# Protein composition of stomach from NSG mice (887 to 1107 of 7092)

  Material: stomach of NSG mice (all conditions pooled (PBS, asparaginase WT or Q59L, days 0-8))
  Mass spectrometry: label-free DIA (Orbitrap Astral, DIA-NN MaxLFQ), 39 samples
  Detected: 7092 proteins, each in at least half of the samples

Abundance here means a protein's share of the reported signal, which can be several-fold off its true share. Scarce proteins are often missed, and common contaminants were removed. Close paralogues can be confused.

887. Phenylalanine--tRNA ligase beta subunit (Farsb) [Q9WUA2] [0.019%]
888. PDZ and LIM domain protein 1 (Pdlim1) [O70400] [0.019%]
889. Isoleucine--tRNA ligase, mitochondrial (Iars2) [Q8BIJ6] [0.019%]
890. Eukaryotic translation initiation factor 3 subunit J-A (Eif3j1/Eif3j2) [Q3UGC7] [0.019%]
891. Ankyrin repeat and SOCS box protein 6 (Asb6) [Q91ZU1] [0.019%]
892. Glutathione reductase, mitochondrial (Gsr) [P47791] [0.019%]
893. Peroxisomal acyl-coenzyme A oxidase 1 (Acox1) [Q9R0H0] [0.019%]
894. SH3 domain-binding glutamic acid-rich-like protein 2 (Sh3bgrl2) [Q8BG73] [0.019%]
895. Ras-related protein Rab-3D (Rab3d) [P35276] [0.019%]
896. Metaxin-1 (Mtx1) [P47802] [0.019%]
897. Alpha-N-acetylgalactosaminidase (Naga) [Q9QWR8] [0.019%]
898. Argininosuccinate synthase (Ass1) [P16460] [0.019%]
899. ATP-binding cassette sub-family D member 3 (Abcd3) [P55096] [0.019%]
900. B-cell receptor-associated protein 31 (Bcap31) [Q61335] [0.019%]
901. Hydroxymethylglutaryl-CoA lyase, mitochondrial (Hmgcl) [P38060] [0.018%]
902. Small nuclear ribonucleoprotein Sm D2 (Snrpd2) [P62317] [0.018%]
903. 5'(3')-deoxyribonucleotidase, cytosolic type (Nt5c) [Q9JM14] [0.018%]
904. Isoleucine--tRNA ligase, cytoplasmic (Iars1) [Q8BU30] [0.018%]
905. Tryptophan--tRNA ligase, cytoplasmic (Wars1) [P32921] [0.018%]
906. PDZ and LIM domain protein 4 (Pdlim4) [P70271] [0.018%]
907. Endoplasmic reticulum resident protein 44 (Erp44) [Q9D1Q6] [0.018%]
908. Gasdermin-E (Gsdme) [Q9Z2D3] [0.018%]
909. 26S proteasome regulatory subunit 6A (Psmc3) [O88685] [0.018%]
910. Epoxide hydrolase 1 (Ephx1) [Q9D379] [0.018%]
911. Alpha-centractin (Actr1a) [P61164] [0.018%]
912. Ras GTPase-activating-like protein IQGAP2 (Iqgap2) [Q3UQ44] [0.018%]
913. Amine oxidase [flavin-containing] A (Maoa) [Q64133] [0.018%]
914. Prolyl endopeptidase (Prep) [Q9QUR6] [0.018%]
915. Mannose-1-phosphate guanylyltransferase catalytic subunit beta (Gmppb) [Q8BTZ7] [0.018%]
916. Apoptosis inhibitor 5 (Api5) [O35841] [0.018%]
917. ATP-dependent 6-phosphofructokinase, liver type (Pfkl) [P12382] [0.018%]
918. Leukocyte elastase inhibitor A (Serpinb1a) [Q9D154] [0.018%]
919. Pre-B-cell leukemia transcription factor-interacting protein 1 (Pbxip1) [Q3TVI8] [0.018%]
920. ATPase family gene 2 protein homolog A (Afg2a) [Q3UMC0] [0.018%]
921. Bifunctional 3'-phosphoadenosine 5'-phosphosulfate synthase 1 (Papss1) [Q60967] [0.018%]
922. Glutathione S-transferase theta-1 (Gstt1) [Q64471] [0.018%]
923. NADPH--cytochrome P450 reductase (Por) [P37040] [0.018%]
924. Purkinje cell protein 4-like protein 1 (Pcp4l1) [Q6W8Q3] [0.018%]
925. Serine/arginine-rich splicing factor 3 (Srsf3) [P84104] [0.018%]
926. LIM domain and actin-binding protein 1 (Lima1) [Q9ERG0] [0.018%]
927. Acyl-coenzyme A thioesterase 2, mitochondrial (Acot2) [Q9QYR9] [0.018%]
928. Phosphoglucomutase-1 (Pgm1) [Q9D0F9] [0.018%]
929. Laminin subunit alpha-4 (Lama4) [P97927] [0.018%]
930. Astrocytic phosphoprotein PEA-15 (Pea15) [Q62048] [0.018%]
931. Leiomodin-1 (Lmod1) [Q8BVA4] [0.018%]
932. Pre-mRNA-processing factor 19 (Prpf19) [Q99KP6] [0.018%]
933. Kinesin-1 heavy chain (Kif5b) [Q61768] [0.018%]
934. U5 small nuclear ribonucleoprotein 200 kDa helicase (Snrnp200) [Q6P4T2] [0.018%]
935. Calpain-2 catalytic subunit (Capn2) [O08529] [0.018%]
936. 2-oxoisovalerate dehydrogenase subunit beta, mitochondrial (Bckdhb) [Q6P3A8] [0.018%]
937. Carboxylesterase 1F (Ces1f) [Q91WU0] [0.018%]
938. Tumor protein D54 (Tpd52l2) [Q9CYZ2] [0.018%]
939. Plasminogen receptor (KT) (Plgrkt) [Q9D3P8] [0.018%]
940. Dystrophin (Dmd) [P11531] [0.018%]
941. Clathrin light chain B (Cltb) [Q6IRU5] [0.018%]
942. Leucine-rich PPR motif-containing protein, mitochondrial (Lrpprc) [Q6PB66] [0.018%]
943. Membrane-associated progesterone receptor component 1 (Pgrmc1) [O55022] [0.018%]
944. Protein canopy homolog 2 (Cnpy2) [Q9QXT0] [0.018%]
945. Phosphatidylinositol transfer protein alpha isoform (Pitpna) [P53810] [0.017%]
946. Ladinin-1 (Lad1) [P57016] [0.017%]
947. Eukaryotic translation initiation factor 5 (Eif5) [P59325] [0.017%]
948. Transmembrane protein 43 (Tmem43) [Q9DBS1] [0.017%]
949. Platelet glycoprotein 4 (Cd36) [Q08857] [0.017%]
950. Galectin-9 (Lgals9) [O08573] [0.017%]
951. Ribosomal protein S6 kinase alpha-3 (Rps6ka3) [P18654] [0.017%]
952. Lysosome-associated membrane glycoprotein 1 (Lamp1) [P11438] [0.017%]
953. DNA damage-binding protein 1 (Ddb1) [Q3U1J4] [0.017%]
954. S-phase kinase-associated protein 1 (Skp1) [Q9WTX5] [0.017%]
955. 26S proteasome non-ATPase regulatory subunit 2 (Psmd2) [Q8VDM4] [0.017%]
956. Thy-1 membrane glycoprotein (Thy1) [P01831] [0.017%]
957. Oxygen-dependent coproporphyrinogen-III oxidase, mitochondrial (Cpox) [P36552] [0.017%]
958. NAD(P)H-hydrate epimerase (Naxe) [Q8K4Z3] [0.017%]
959. Transmembrane 9 superfamily member 4 (Tm9sf4) [Q8BH24] [0.017%]
960. Protein Niban 1 (Niban1) [Q3UW53] [0.017%]
961. Nicotinamide phosphoribosyltransferase (Nampt) [Q99KQ4] [0.017%]
962. Ubiquitin carboxyl-terminal hydrolase isozyme L3 (Uchl3) [Q9JKB1] [0.017%]
963. Cytoskeleton-associated protein 4 (Ckap4) [Q8BMK4] [0.017%]
964. Nuclear migration protein nudC (Nudc) [O35685] [0.017%]
965. Sulfotransferase 1B1 (Sult1b1) [Q9QWG7] [0.017%]
966. AP-1 complex subunit mu-2 (Ap1m2) [Q9WVP1] [0.017%]
967. Vesicle-associated membrane protein 8 (Vamp8) [O70404] [0.017%]
968. Tubulin beta-6 chain (Tubb6) [Q922F4] [0.017%]
969. Acylamino-acid-releasing enzyme (Apeh) [Q8R146] [0.017%]
970. Activator of 90 kDa heat shock protein ATPase homolog 1 (Ahsa1) [Q8BK64] [0.017%]
971. Eukaryotic translation initiation factor 3 subunit F (Eif3f) [Q9DCH4] [0.017%]
972. Tubulin--tyrosine ligase-like protein 12 (Ttll12) [Q3UDE2] [0.017%]
973. Sorting nexin-6 (Snx6) [Q6P8X1] [0.017%]
974. Oligoribonuclease, mitochondrial (Rexo2) [Q9D8S4] [0.017%]
975. Regulator of nonsense transcripts 1 (Upf1) [Q9EPU0] [0.017%]
976. Uroplakin-3b (Upk3b) [Q80YF6] [0.017%]
977. Biliverdin reductase A (Blvra) [Q9CY64] [0.017%]
978. 26S proteasome regulatory subunit 6B (Psmc4) [P54775] [0.017%]
979. Tenascin XB (Tnxb) [A0A5F8MPH8] [0.017%]
980. Serine/threonine-protein phosphatase PP1-alpha catalytic subunit (Ppp1ca) [P62137] [0.017%]
981. Integrin alpha-7 (Itga7) [Q61738] [0.017%]
982. Calpastatin (Cast) [P51125] [0.017%]
983. Delta-sarcoglycan (Sgcd) [P82347] [0.017%]
984. KH domain-containing, RNA-binding, signal transduction-associated protein 1 (Khdrbs1) [Q60749] [0.017%]
985. Alanine aminotransferase 2 (Gpt2) [Q8BGT5] [0.017%]
986. Integrin alpha-5 (Itga5) [P11688] [0.017%]
987. Hydroxysteroid dehydrogenase-like protein 2 (Hsdl2) [Q2TPA8] [0.017%]
988. Dynactin subunit 2 (Dctn2) [Q99KJ8] [0.017%]
989. F-actin-capping protein subunit alpha-1 (Capza1) [P47753] [0.017%]
990. Plastin-1 (Pls1) [Q3V0K9] [0.017%]
991. Vacuolar protein sorting-associated protein 26A (Vps26a) [P40336] [0.017%]
992. Eukaryotic translation initiation factor 2 subunit 2 (Eif2s2) [Q99L45] [0.017%]
993. Ras-related protein Rab-18 (Rab18) [P35293] [0.017%]
994. V-type proton ATPase subunit B, brain isoform (Atp6v1b2) [P62814] [0.017%]
995. Cytoplasmic dynein 1 intermediate chain 2 (Dync1i2) [O88487] [0.017%]
996. AP-2 complex subunit alpha-2 (Ap2a2) [P17427] [0.017%]
997. Murinoglobulin-1 (Mug1) [P28665] [0.017%]
998. Tetratricopeptide repeat protein 38 (Ttc38) [A3KMP2] [0.016%]
999. Tubulin polymerization-promoting protein family member 3 (Tppp3) [Q9CRB6] [0.016%]
1000. Inorganic pyrophosphatase 2, mitochondrial (Ppa2) [Q91VM9] [0.016%]
1001. Programmed cell death 6-interacting protein (Pdcd6ip) [Q9WU78] [0.016%]
1002. AP-1 complex subunit gamma-1 (Ap1g1) [P22892] [0.016%]
1003. Endoplasmic reticulum resident protein 29 (Erp29) [P57759] [0.016%]
1004. Cadherin-1 (Cdh1) [P09803] [0.016%]
1005. Dual specificity mitogen-activated protein kinase kinase 2 (Map2k2) [Q63932] [0.016%]
1006. Cytochrome c oxidase subunit 7A2-like, mitochondrial (Cox7a2l) [Q61387] [0.016%]
1007. Eukaryotic translation initiation factor 3 subunit E (Eif3e) [P60229] [0.016%]
1008. Sulfotransferase 1 family member D1 (Sult1d1) [Q3UZZ6] [0.016%]
1009. NADH-ubiquinone oxidoreductase chain 4 (Mtnd4) [P03911] [0.016%]
1010. Cysteine desulfurase (Nfs1) [Q9Z1J3] [0.016%]
1011. Radixin (Rdx) [P26043] [0.016%]
1012. Enoyl-CoA delta isomerase 2 (Eci2) [Q9WUR2] [0.016%]
1013. Protein LYRIC (Mtdh) [Q80WJ7] [0.016%]
1014. ATP-dependent (S)-NAD(P)H-hydrate dehydratase (Naxd) [Q9CZ42] [0.016%]
1015. Actin-related protein 2/3 complex subunit 5-like protein (Arpc5l) [Q9D898] [0.016%]
1016. Heat shock protein 105 kDa (Hsph1) [Q61699] [0.016%]
1017. Integrin alpha-IIb (Itga2b) [Q9QUM0] [0.016%]
1018. Ras-related protein Ral-A (Rala) [P63321] [0.016%]
1019. Cytochrome c oxidase subunit 1 (Mtco1) [P00397] [0.016%]
1020. Large ribosomal subunit protein bL12m (Mrpl12) [Q9DB15] [0.016%]
1021. Multifunctional protein CAD (Cad) [B2RQC6] [0.016%]
1022. Haloacid dehalogenase-like hydrolase domain-containing protein 2 (Hdhd2) [Q3UGR5] [0.016%]
1023. 26S proteasome non-ATPase regulatory subunit 14 (Psmd14) [O35593] [0.016%]
1024. Phospholipid hydroperoxide glutathione peroxidase GPX4 (Gpx4) [O70325] [0.016%]
1025. Elongin-B (Elob) [P62869] [0.016%]
1026. Ubiquitin-conjugating enzyme E2 K (Ube2k) [P61087] [0.016%]
1027. Coiled-coil-helix-coiled-coil-helix domain-containing protein 2 (Chchd2) [Q9D1L0] [0.016%]
1028. Tyrosine--tRNA ligase, cytoplasmic (Yars1) [Q91WQ3] [0.016%]
1029. Sodium/potassium-transporting ATPase subunit beta-3 (Atp1b3) [P97370] [0.016%]
1030. NSFL1 cofactor p47 (Nsfl1c) [Q9CZ44] [0.016%]
1031. Sterol-4-alpha-carboxylate 3-dehydrogenase, decarboxylating (Nsdhl) [Q9R1J0] [0.016%]
1032. Kinesin family member 13B (Kif13b) [A0A286YCV9] [0.016%]
1033. Methyltransferase like 7A1 (Tmt1a) [Q8C6B0] [0.016%]
1034. Dipeptidyl peptidase 3 (Dpp3) [Q99KK7] [0.016%]
1035. General vesicular transport factor p115 (Uso1) [Q9Z1Z0] [0.016%]
1036. Sorting and assembly machinery component 50 homolog (Samm50) [Q8BGH2] [0.016%]
1037. Translin (Tsn) [Q62348] [0.016%]
1038. Syntaxin-7 (Stx7) [O70439] [0.016%]
1039. Mitochondrial carrier homolog 2 (Mtch2) [Q791V5] [0.016%]
1040. Lysine--tRNA ligase (Kars1) [Q99MN1] [0.016%]
1041. Platelet-activating factor acetylhydrolase IB subunit beta (Pafah1b1) [P63005] [0.016%]
1042. ATP-dependent RNA helicase A (Dhx9) [O70133] [0.016%]
1043. CDGSH iron-sulfur domain-containing protein 2 (Cisd2) [Q9CQB5] [0.016%]
1044. Proteasome subunit beta type-3 (Psmb3) [Q9R1P1] [0.016%]
1045. Heat shock protein 75 kDa, mitochondrial (Trap1) [Q9CQN1] [0.016%]
1046. Sepiapterin reductase (Spr) [Q64105] [0.016%]
1047. Protein phosphatase 3 catalytic subunit alpha (Ppp3ca) [P63328] [0.015%]
1048. Myosin-14 (Myh14) [Q6URW6] [0.015%]
1049. Bifunctional phosphoribosylaminoimidazole carboxylase/phosphoribosylaminoimidazole succinocarboxamide synthetase (Paics) [Q9DCL9] [0.015%]
1050. AP-1 complex subunit mu-1 (Ap1m1) [P35585] [0.015%]
1051. Calpain-1 catalytic subunit (Capn1) [O35350] [0.015%]
1052. Dystrobrevin alpha (Dtna) [Q9D2N4] [0.015%]
1053. Thiopurine S-methyltransferase (Tpmt) [O55060] [0.015%]
1054. Catenin beta-1 (Ctnnb1) [Q02248] [0.015%]
1055. Glutamine--fructose-6-phosphate aminotransferase [isomerizing] 1 (Gfpt1) [P47856] [0.015%]
1056. Asparagine synthetase [glutamine-hydrolyzing] (Asns) [Q61024] [0.015%]
1057. Basal cell adhesion molecule (Bcam) [Q9R069] [0.015%]
1058. 1-acyl-sn-glycerol-3-phosphate acyltransferase delta (Agpat4) [Q8K4X7] [0.015%]
1059. Acidic leucine-rich nuclear phosphoprotein 32 family member B (Anp32b) [Q9EST5] [0.015%]
1060. Coagulation factor XIII A chain (F13a1) [Q8BH61] [0.015%]
1061. S-adenosylmethionine synthase isoform type-2 (Mat2a) [Q3THS6] [0.015%]
1062. Flavin reductase (NADPH) (Blvrb) [Q923D2] [0.015%]
1063. 26S proteasome non-ATPase regulatory subunit 3 (Psmd3) [P14685] [0.015%]
1064. Aldehyde dehydrogenase family 3 member B2 (Aldh3b2) [E9Q3E1] [0.015%]
1065. Mannosyl-oligosaccharide glucosidase (Mogs) [Q80UM7] [0.015%]
1066. GTPase KRas (Kras) [P32883] [0.015%]
1067. Lambda-crystallin homolog (Cryl1) [Q99KP3] [0.015%]
1068. Eukaryotic translation initiation factor 4H (Eif4h) [Q9WUK2] [0.015%]
1069. TFG protein (Tfg) [Q9Z1A1] [0.015%]
1070. Mitogen-activated protein kinase 1 (Mapk1) [P63085] [0.015%]
1071. Keratin, type I cytoskeletal 20 (Krt20) [Q9D312] [0.015%]
1072. Galectin-3 (Lgals3) [P16110] [0.015%]
1073. Clathrin interactor 1 (Clint1) [Q99KN9] [0.015%]
1074. Advillin (Avil) [O88398] [0.015%]
1075. Mitochondrial import inner membrane translocase subunit Tim8 A (Timm8a1) [Q9WVA2] [0.015%]
1076. Rho GTPase-activating protein 1 (Arhgap1) [Q5FWK3] [0.015%]
1077. Titin (Ttn) [A2ASS6] [0.015%]
1078. Mitochondrial inner membrane m-AAA protease component AFG3L2 (Afg3l2) [Q8JZQ2] [0.015%]
1079. Arginine--tRNA ligase, cytoplasmic (Rars1) [Q9D0I9] [0.015%]
1080. Unconventional myosin-Ib (Myo1b) [P46735] [0.015%]
1081. Heterogeneous nuclear ribonucleoprotein U-like protein 2 (Hnrnpul2) [Q00PI9] [0.015%]
1082. Claudin-18 (Cldn18) [P56857] [0.015%]
1083. Eukaryotic translation initiation factor 5A-1 (Eif5a) [P63242] [0.015%]
1084. Ras-related C3 botulinum toxin substrate 1 (Rac1) [P63001] [0.015%]
1085. Phosphopentomutase (Pgm2) [Q7TSV4] [0.015%]
1086. GrpE protein homolog 1, mitochondrial (Grpel1) [Q99LP6] [0.015%]
1087. Proteasome subunit alpha type-2 (Psma2) [P49722] [0.015%]
1088. Acireductone dioxygenase (Adi1) [Q99JT9] [0.015%]
1089. Hexokinase HKDC1 (Hkdc1) [Q91W97] [0.015%]
1090. Eukaryotic translation initiation factor 4 gamma 1 (Eif4g1) [Q6NZJ6] [0.015%]
1091. Histone deacetylase 1 (Hdac1) [O09106] [0.015%]
1092. RNA-splicing ligase RtcB homolog (Rtcb) [Q99LF4] [0.015%]
1093. Golgi membrane protein 1 (Golm1) [Q91XA2] [0.015%]
1094. Clathrin light chain A (Clta) [O08585] [0.015%]
1095. Ras-related protein Rab-21 (Rab21) [P35282] [0.015%]
1096. Caveolae-associated protein 3 (Cavin3) [Q91VJ2] [0.015%]
1097. Heat shock protein beta-8 (Hspb8) [Q9JK92] [0.015%]
1098. 26S proteasome non-ATPase regulatory subunit 11 (Psmd11) [Q8BG32] [0.015%]
1099. Electrogenic aspartate/glutamate antiporter SLC25A13, mitochondrial (Slc25a13) [Q9QXX4] [0.015%]
1100. Nucleoredoxin (Nxn) [P97346] [0.015%]
1101. WASH complex subunit 5 (Washc5) [Q8C2E7] [0.015%]
1102. COP9 signalosome complex subunit 7a (Cops7a) [Q9CZ04] [0.015%]
1103. Tubulin-folding cofactor B (Tbcb) [Q9D1E6] [0.015%]
1104. Microtubule-actin cross-linking factor 1, isoforms 1/2/3/4 (Macf1) [Q9QXZ0] [0.015%]
1105. BAG family molecular chaperone regulator 3 (Bag3) [Q9JLV1] [0.015%]
1106. Dynein light chain roadblock-type 1 (Dynlrb1) [P62627] [0.015%]
1107. Tripeptidyl-peptidase 2 (Tpp2) [Q64514] [0.015%]